Digalactosylglycerol

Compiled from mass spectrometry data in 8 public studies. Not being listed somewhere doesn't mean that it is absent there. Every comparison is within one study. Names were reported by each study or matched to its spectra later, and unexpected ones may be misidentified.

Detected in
* embryo (Hordeum vulgare); 1 study
* seed (Lens culinaris); 1 study
* feces (Mus musculus); 1 study
* leaf (Panicum maximum); 1 study
* fruit (Prunus armeniaca); 1 study
* seed (Solanum lycopersicum with Solanum pimpinellifolium); 1 study
* seed (Vigna unguiculata); 1 study

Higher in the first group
* seeds of cowpea (Vigna unguiculata) | soaked 5 h vs control (unsoaked) seeds | 1.5x (n=3)
* seeds of Lens culinaris cv. Anicia | early imbibition at 25°C (12 h) vs dry seeds | 2.4x (n=3)
* seeds of Lens culinaris cv. Anicia | early imbibition at 30°C (8 h) vs dry seeds | 3x (n=3)
* shoots of Arabidopsis thaliana accession Col-0 | nitrogen deficiency vs nitrogen sufficient, both well watered | 4.2x (n=6)
* shoots of Arabidopsis thaliana accession Bur-0 | nitrogen deficiency vs nitrogen sufficient, both well watered | 5x (n=7)
* shoots of Arabidopsis thaliana accession Bur-0 | combined drought and nitrogen deficiency vs well watered nitrogen sufficient | 2x (n=7)
* shoots of Arabidopsis thaliana accession Cvi-0 | nitrogen deficiency vs nitrogen sufficient, both well watered | 7.2x (n=7)
* shoots of Arabidopsis thaliana accession Cvi-0 | combined drought and nitrogen deficiency vs well watered nitrogen sufficient | 2.1x (n=8)

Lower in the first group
* seeds of cowpea (Vigna unguiculata) | germinated 24 h (30 °C, 6 h light, 110% water) vs soaked 5 h | 22x (n=3)
* seeds of cowpea (Vigna unguiculata) | 35 °C vs 25 °C germination, both dark and 80% water | 13x (n=3)
* seeds of cowpea (Vigna unguiculata) | 35 °C vs 25 °C germination, both 12 h light and 140% water | 2x (n=3)